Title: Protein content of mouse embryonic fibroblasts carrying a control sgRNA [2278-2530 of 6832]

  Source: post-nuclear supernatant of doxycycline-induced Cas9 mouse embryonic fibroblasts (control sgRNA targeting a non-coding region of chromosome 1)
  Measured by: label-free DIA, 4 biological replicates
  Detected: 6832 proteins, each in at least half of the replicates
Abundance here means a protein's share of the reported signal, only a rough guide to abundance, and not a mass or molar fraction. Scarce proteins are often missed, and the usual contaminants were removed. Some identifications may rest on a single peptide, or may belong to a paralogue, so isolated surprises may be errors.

2278. SWI/SNF complex subunit SMARCC2 (Smarcc2) | 39 ppm
2279. Protein regulator of cytokinesis 1 (Prc1) | 39 ppm
2280. NADH dehydrogenase [ubiquinone] 1 alpha subcomplex subunit 12 (Ndufa12) | 39 ppm
2281. Golgi resident protein GCP60 (Acbd3) | 39 ppm
2282. tRNA (uracil-5-)-methyltransferase homolog A (Trmt2a) | 39 ppm
2283. Adaptin ear-binding coat-associated protein 1 (Necap1) | 39 ppm
2284. Nucleolar and coiled-body phosphoprotein 1 (Nolc1) | 39 ppm
2285. Serine/threonine-protein kinase WNK1 (Wnk1) | 39 ppm
2286. Recombining binding protein suppressor of hairless (Rbpj) | 39 ppm
2287. Elongin-A (Eloa) | 39 ppm
2288. Chromatin assembly factor 1 subunit A (Chaf1a) | 39 ppm
2289. Protein Dr1 (Dr1) | 39 ppm
2290. Glycogenin-1 (Gyg1) | 39 ppm
2291. SPRY domain-containing protein 4 (Spryd4) | 39 ppm
2292. Myeloid-associated differentiation marker (Myadm) | 39 ppm
2293. SH3 domain-binding protein 4 (Sh3bp4) | 39 ppm
2294. Syntaxin-binding protein 3 (Stxbp3) | 39 ppm
2295. Tyrosine-protein kinase JAK1 (Jak1) | 39 ppm
2296. Paired mesoderm homeobox protein 1 (Prrx1) | 39 ppm
2297. Protein kinase C iota type (Prkci) | 39 ppm
2298. Actin-related protein 10 (Actr10) | 39 ppm
2299. Tumor suppressor ARF (Cdkn2a) | 39 ppm
2300. RNA cytidine acetyltransferase (Nat10) | 39 ppm
2301. Large ribosomal subunit protein uL14m (Mrpl14) | 39 ppm
2302. Spartin (Spart) | 39 ppm
2303. Aminopeptidase B (Rnpep) | 39 ppm
2304. Rab3 GTPase-activating protein catalytic subunit (Rab3gap1) | 38 ppm
2305. ATP-binding cassette sub-family F member 3 (Abcf3) | 38 ppm
2306. Exosome complex component RRP46 (Exosc5) | 38 ppm
2307. Nuclear receptor corepressor 2 (Ncor2) | 38 ppm
2308. Unconventional myosin-VIIa (Myo7a) | 38 ppm
2309. SWI/SNF-related matrix-associated actin-dependent regulator of chromatin subfamily B member 1 (Smarcb1) | 38 ppm
2310. PHD finger protein 6 (Phf6) | 38 ppm
2311. Methyl-CpG-binding domain protein 3 (Mbd3) | 38 ppm
2312. FH1/FH2 domain-containing protein 1 (Fhod1) | 38 ppm
2313. WASH complex subunit 5 (Washc5) | 38 ppm
2314. CCR4-NOT transcription complex subunit 10 (Cnot10) | 38 ppm
2315. Transcriptional coactivator YAP1 (Yap1) | 38 ppm
2316. Nuclear pore complex protein Nup160 (Nup160) | 38 ppm
2317. Cullin-associated NEDD8-dissociated protein 2 (Cand2) | 38 ppm
2318. GTPase KRas (Kras) | 38 ppm
2319. RNA 3'-terminal phosphate cyclase (RtcA) | 38 ppm
2320. Large ribosomal subunit protein uL13m (Mrpl13) | 38 ppm
2321. Tetratricopeptide repeat protein 27 (Ttc27) | 38 ppm
2322. Acylglycerol kinase, mitochondrial (Agk) | 38 ppm
2323. 1-phosphatidylinositol 4,5-bisphosphate phosphodiesterase beta-3 (Plcb3) | 38 ppm
2324. Vacuolar protein sorting-associated protein 26B (Vps26b) | 38 ppm
2325. Caspase-8 (Casp8) | 38 ppm
2326. Tensin-2 (Tns2) | 38 ppm
2327. Collagen alpha-2(VI) chain (Col6a2) | 38 ppm
2328. Serine palmitoyltransferase 2 (Sptlc2) | 38 ppm
2329. Exosome complex component 10 (Exosc10) | 38 ppm
2330. Formylglycine-generating enzyme (Sumf1) | 38 ppm
2331. Engulfment and cell motility protein 2 (Elmo2) | 38 ppm
2332. Cleavage stimulation factor subunit 3 (Cstf3) | 38 ppm
2333. BAR/IMD domain-containing adapter protein 2 (Baiap2) | 38 ppm
2334. Type 2 phosphatidylinositol 4,5-bisphosphate 4-phosphatase (Pip4p2) | 38 ppm
2335. Trimethyllysine dioxygenase, mitochondrial (Tmlhe) | 38 ppm
2336. DNA-directed RNA polymerases I, II, and III subunit RPABC4 (Polr2k) | 38 ppm
2337. Bcl-2 homologous antagonist/killer (Bak1) | 38 ppm
2338. KRR1 small subunit processome component homolog (Krr1) | 38 ppm
2339. Large ribosomal subunit protein mL39 (Mrpl39) | 38 ppm
2340. WD repeat domain 36 (Wdr36) | 38 ppm
2341. THO complex subunit 5 homolog (Thoc5) | 38 ppm
2342. Paxillin (Pxn) | 38 ppm
2343. Golgin B1 (Golgb1) | 37 ppm
2344. UPF0696 protein C11orf68 homolog (Bles03) | 37 ppm
2345. Serine/threonine-protein kinase RIO2 (Riok2) | 37 ppm
2346. C-type mannose receptor 2 (Mrc2) | 37 ppm
2347. Cytidine deaminase (Cda) | 37 ppm
2348. Fructose-bisphosphate aldolase (Aldoart2) | 37 ppm
2349. Alpha-adducin (Add1) | 37 ppm
2350. Pleiotropic regulator 1 (Plrg1) | 37 ppm
2351. Calcium-binding protein 39 (Cab39) | 37 ppm
2352. Nuclear inhibitor of protein phosphatase 1 (Ppp1r8) | 37 ppm
2353. Tubulin-specific chaperone C (Tbcc) | 37 ppm
2354. Dr1-associated corepressor (Drap1) | 37 ppm
2355. Death-associated protein kinase 3 (Dapk3) | 37 ppm
2356. Small ribosomal subunit protein uS9m (Mrps9) | 37 ppm
2357. Cordon-bleu protein-like 1 (Cobll1) | 37 ppm
2358. GMP reductase 2 (Gmpr2) | 37 ppm
2359. Guanine nucleotide-binding protein-like 1 (Gnl1) | 37 ppm
2360. Cytochrome c oxidase assembly factor 7 (Coa7) | 37 ppm
2361. Protein phosphatase 1 regulatory subunit 12C (Ppp1r12c) | 37 ppm
2362. Tyrosine-protein kinase CSK (Csk) | 37 ppm
2363. Dynein light chain Tctex-type 1 (Dynlt1) | 37 ppm
2364. Ubiquitin-conjugating enzyme E2 A (Ube2a) | 37 ppm
2365. Pre-mRNA-splicing factor 38A (Prpf38a) | 37 ppm
2366. SH3 domain-containing kinase-binding protein 1 (Sh3kbp1) | 37 ppm
2367. Cdc42-interacting protein 4 (Trip10) | 37 ppm
2368. CYFIP-related Rac1 interactor B (Cyrib) | 37 ppm
2369. Ethylmalonyl-CoA decarboxylase (Echdc1) | 37 ppm
2370. Reactive oxygen species modulator 1 (Romo1) | 37 ppm
2371. WD repeat-containing protein 5 (Wdr5) | 37 ppm
2372. Guanine nucleotide-binding protein G(i) subunit alpha-3 (Gnai3) | 37 ppm
2373. Ubiquitin-like-conjugating enzyme ATG3 (Atg3) | 37 ppm
2374. RNA helicase (Dhx37) | 37 ppm
2375. V-type proton ATPase subunit S1 (Atp6ap1) | 37 ppm
2376. Saccharopine dehydrogenase-like oxidoreductase (Sccpdh) | 37 ppm
2377. Ferric-chelate reductase 1 (FRRS1) | 37 ppm
2378. Signal transducer and activator of transcription 3 (Stat3) | 37 ppm
2379. Kinetochore-associated protein 1 (Kntc1) | 37 ppm
2380. Transcriptional repressor p66 alpha (Gatad2a) | 37 ppm
2381. Prostaglandin reductase-3 (Ptgr3) | 37 ppm
2382. Nucleolus and neural progenitor protein (Nepro) | 37 ppm
2383. Exosome complex component MTR3 (Exosc6) | 36 ppm
2384. 2',5'-phosphodiesterase 12 (Pde12) | 36 ppm
2385. Phospholipid scramblase 3 (Plscr3) | 36 ppm
2386. Activating signal cointegrator 1 complex subunit 2 (Ascc2) | 36 ppm
2387. Jupiter microtubule associated homolog 1 (Jpt1) | 36 ppm
2388. Erbin (Erbin) | 36 ppm
2389. AP2-associated protein kinase 1 (Aak1) | 36 ppm
2390. Solute carrier family 12 member 2 (Slc12a2) | 36 ppm
2391. Delta-aminolevulinic acid dehydratase (Alad) | 36 ppm
2392. Large ribosomal subunit protein uL3m (Mrpl3) | 36 ppm
2393. Zinc finger CCCH domain-containing protein 14 (Zc3h14) | 36 ppm
2394. Cell division cycle protein 23 homolog (Cdc23) | 36 ppm
2395. Huntingtin-interacting protein K (Hypk) | 36 ppm
2396. Adenosine deaminase (Ada) | 36 ppm
2397. GRB10-interacting GYF protein 2 (Gigyf2) | 36 ppm
2398. Short/branched chain specific acyl-CoA dehydrogenase, mitochondrial (Acadsb) | 36 ppm
2399. Thymidylate kinase (Dtymk) | 36 ppm
2400. INO80 complex subunit B (Ino80b) | 36 ppm
2401. Alpha-ketoglutarate-dependent dioxygenase FTO (Fto) | 36 ppm
2402. Synaptosomal-associated protein 29 (Snap29) | 36 ppm
2403. N-alpha-acetyltransferase 35, NatC auxiliary subunit (Naa35) | 36 ppm
2404. N-terminal Xaa-Pro-Lys N-methyltransferase 1 (Ntmt1) | 36 ppm
2405. Inverted formin-2 (Inf2) | 36 ppm
2406. Very long chain fatty acid elongase 5 (Elovl5) | 36 ppm
2407. Histone chaperone ASF1A (Asf1a) | 36 ppm
2408. Armadillo repeat-containing protein 10 (Armc10) | 36 ppm
2409. NHL repeat-containing protein 2 (Nhlrc2) | 36 ppm
2410. Chromatin assembly factor 1 subunit B (Chaf1b) | 36 ppm
2411. CCR4-NOT transcription complex subunit 8 (Cnot8) | 36 ppm
2412. Ribosome biogenesis protein BOP1 (Bop1) | 36 ppm
2413. Cilia- and flagella-associated protein 20 (Cfap20) | 36 ppm
2414. Switch-associated protein 70 (Swap70) | 36 ppm
2415. Methylthioribose-1-phosphate isomerase (Mri1) | 36 ppm
2416. Ubiquitin-like domain-containing CTD phosphatase 1 (Ublcp1) | 36 ppm
2417. Importin subunit alpha-7 (Kpna6) | 36 ppm
2418. cAMP-dependent protein kinase catalytic subunit alpha (Prkaca) | 36 ppm
2419. SH3 domain-binding glutamic acid-rich-like protein 3 (Sh3bgrl3) | 36 ppm
2420. RAC-beta serine/threonine-protein kinase (Akt2) | 36 ppm
2421. SHC-transforming protein 1 (Shc1) | 36 ppm
2422. FAST kinase domain-containing protein 4 (Tbrg4) | 35 ppm
2423. Translation initiation factor eIF2 assembly protein (Cdc123) | 35 ppm
2424. Box C/D snoRNA protein 1 (Znhit6) | 35 ppm
2425. Double-strand-break repair protein rad21 homolog (Rad21) | 35 ppm
2426. Tight junction protein 1 (Tjp1) | 35 ppm
2427. Cyclin-dependent kinases regulatory subunit 1 (Cks1b) | 35 ppm
2428. Large ribosomal subunit protein bL27m (Mrpl27) | 35 ppm
2429. THO complex subunit 3 (Thoc3) | 35 ppm
2430. Double-strand break repair protein MRE11 (Mre11) | 35 ppm
2431. Palmitoyltransferase ZDHHC13 (Zdhhc13) | 35 ppm
2432. Large ribosomal subunit protein bL19m (Mrpl19) | 35 ppm
2433. GDH/6PGL endoplasmic bifunctional protein (H6pd) | 35 ppm
2434. SUZ RNA-binding domain-containing (Szrd1) | 35 ppm
2435. Torsin-1A (Tor1a) | 35 ppm
2436. E3 ubiquitin-protein ligase TRIM47 (Trim47) | 35 ppm
2437. Collagen alpha-1(III) chain (Col3a1) | 35 ppm
2438. ADP-ribosylation factor GTPase-activating protein 3 (Arfgap3) | 35 ppm
2439. Exosome complex component RRP4 (Exosc2) | 35 ppm
2440. Phospholipid scramblase 1 (Plscr1) | 35 ppm
2441. Small ribosomal subunit protein mS33 (Mrps33) | 35 ppm
2442. Quinone oxidoreductase (Cryz) | 35 ppm
2443. Protein timeless homolog (Timeless) | 35 ppm
2444. Pre-rRNA-processing protein TSR2 homolog (Tsr2) | 35 ppm
2445. Prefoldin subunit 4 (Pfdn4) | 35 ppm
2446. Argininosuccinate lyase (Asl) | 35 ppm
2447. Vesicle-associated membrane protein 8 (Vamp8) | 35 ppm
2448. Tight junction protein 2 (Tjp2) | 35 ppm
2449. Smoothelin (Smtn) | 35 ppm
2450. Transducin beta-like protein 3 (Tbl3) | 35 ppm
2451. Translation initiation factor eIF2B subunit alpha (Eif2b1) | 35 ppm
2452. Striatin-interacting protein 1 (Strip1) | 34 ppm
2453. Ubiquitin-conjugating enzyme E2 S (Ube2s) | 34 ppm
2454. Multifunctional methyltransferase subunit TRM112-like protein (Trmt112) | 34 ppm
2455. Ephrin type-B receptor 3 (Ephb3) | 34 ppm
2456. Succinate dehydrogenase [ubiquinone] cytochrome b small subunit, mitochondrial (Sdhd) | 34 ppm
2457. Mediator of RNA polymerase II transcription subunit 4 (Med4) | 34 ppm
2458. Transformer-2 protein homolog alpha (Tra2a) | 34 ppm
2459. Protein diaphanous homolog 3 (Diaph3) | 34 ppm
2460. Disco-interacting protein 2 homolog B (Dip2b) | 34 ppm
2461. BRCA2 and CDKN1A-interacting protein (Bccip) | 34 ppm
2462. Nuclear protein AMMECR1 (Ammecr1) | 34 ppm
2463. NADH dehydrogenase [ubiquinone] 1 beta subcomplex subunit 6 (Ndufb6) | 34 ppm
2464. Mitofusin-1 (Mfn1) | 34 ppm
2465. Kinesin-like protein KIF1B (Kif1b) | 34 ppm
2466. Translocating chain-associated membrane protein 1 (Tram1) | 34 ppm
2467. Transcription initiation factor IIB (Gtf2b) | 34 ppm
2468. RNA polymerase-associated protein CTR9 homolog (Ctr9) | 34 ppm
2469. RNA-binding protein 27 (Rbm27) | 34 ppm
2470. 14 kDa phosphohistidine phosphatase (Phpt1) | 34 ppm
2471. Peroxisomal acyl-coenzyme A oxidase 1 (Acox1) | 34 ppm
2472. ATP-binding cassette sub-family B member 10, mitochondrial (Abcb10) | 34 ppm
2473. Translin-associated protein X (Tsnax) | 34 ppm
2474. Phosphatidate cytidylyltransferase, mitochondrial (Tamm41) | 34 ppm
2475. Exocyst complex component 4 (Exoc4) | 34 ppm
2476. THUMP domain-containing protein 1 (Thumpd1) | 34 ppm
2477. Palmitoyl-protein thioesterase ABHD10, mitochondrial (Abhd10) | 34 ppm
2478. Pumilio homolog 3 (Pum3) | 34 ppm
2479. Core-binding factor subunit beta (Cbfb) | 34 ppm
2480. Stimulator of interferon genes protein (Sting1) | 34 ppm
2481. Intersectin-1 (Itsn1) | 34 ppm
2482. Leucine-rich repeat protein SHOC-2 (Shoc2) | 34 ppm
2483. Cdc42 effector protein 1 (Cdc42ep1) | 34 ppm
2484. Protein phosphatase inhibitor 2 (Ppp1r2) | 34 ppm
2485. Mediator of RNA polymerase II transcription subunit 1 (Med1) | 34 ppm
2486. GPI-anchor transamidase (Pigk) | 34 ppm
2487. Serine/threonine-protein phosphatase 5 (Ppp5c) | 34 ppm
2488. Unconventional myosin-Id (Myo1d) | 34 ppm
2489. tRNA N6-adenosine threonylcarbamoyltransferase (Osgep) | 34 ppm
2490. Tyrosine-protein phosphatase non-receptor type 12 (Ptpn12) | 34 ppm
2491. TRIO and F-actin-binding protein (Triobp) | 34 ppm
2492. WW domain-binding protein 2 (Wbp2) | 34 ppm
2493. Protein Smaug homolog 1 (Samd4a) | 34 ppm
2494. Protein SDA1 homolog (Sdad1) | 33 ppm
2495. Dysferlin (Dysf) | 33 ppm
2496. Small ribosomal subunit protein mS35 (Mrps35) | 33 ppm
2497. mRNA decay activator protein ZFP36L2 (Zfp36l2) | 33 ppm
2498. V-type proton ATPase subunit C 1 (Atp6v1c1) | 33 ppm
2499. Protein FAM136A (Fam136a) | 33 ppm
2500. Dynamin-1 (Dnm1) | 33 ppm
2501. DNA-directed RNA polymerases I, II, and III subunit RPABC2 (Polr2f) | 33 ppm
2502. Mitochondrial pyruvate carrier 2 (Mpc2) | 33 ppm
2503. DNA polymerase alpha subunit B (Pola2) | 33 ppm
2504. Disabled homolog 2 (Dab2) | 33 ppm
2505. GTP:AMP phosphotransferase AK3, mitochondrial (Ak3) | 33 ppm
2506. Protein YIPF4 (Yipf4) | 33 ppm
2507. DDB1- and CUL4-associated factor 8 (Dcaf8) | 33 ppm
2508. Kinesin-like protein KIF2C (Kif2c) | 33 ppm
2509. Protein cornichon homolog 4 (Cnih4) | 33 ppm
2510. NADH dehydrogenase [ubiquinone] 1 alpha subcomplex subunit 1 (Ndufa1) | 33 ppm
2511. Ubiquitin-conjugating enzyme E2 C (Ube2c) | 33 ppm
2512. S1 RNA-binding domain-containing protein 1 (Srbd1) | 33 ppm
2513. Interleukin-1 receptor-like 1 (Il1rl1) | 33 ppm
2514. Ras-related GTP-binding protein C (Rragc) | 33 ppm
2515. Deoxycytidine kinase (Dck) | 33 ppm
2516. E3 UFM1-protein ligase 1 (Ufl1) | 33 ppm
2517. Phosphomevalonate kinase (Pmvk) | 33 ppm
2518. Trafficking protein particle complex subunit 5 (Trappc5) | 33 ppm
2519. Carboxypeptidase D (Cpd) | 33 ppm
2520. Serine/threonine-protein phosphatase 6 regulatory subunit 3 (Ppp6r3) | 33 ppm
2521. tRNA methyltransferase 10 homolog C (Trmt10c) | 33 ppm
2522. Prostaglandin reductase 1 (Ptgr1) | 33 ppm
2523. Protein tyrosine phosphatase type IVA 2 (Ptp4a2) | 33 ppm
2524. Scaffold attachment factor B1 (Safb) | 33 ppm
2525. Striatin-4 (Strn4) | 33 ppm
2526. Survival of motor neuron-related-splicing factor 30 (Smndc1) | 33 ppm
2527. p21-activated protein kinase-interacting protein 1 (Pak1ip1) | 33 ppm
2528. U4/U6.U5 small nuclear ribonucleoprotein 27 kDa protein (Snrnp27) | 33 ppm
2529. Microtubule-associated protein RP/EB family member 2 (Mapre2) | 33 ppm
2530. Alpha-endosulfine (Ensa) | 33 ppm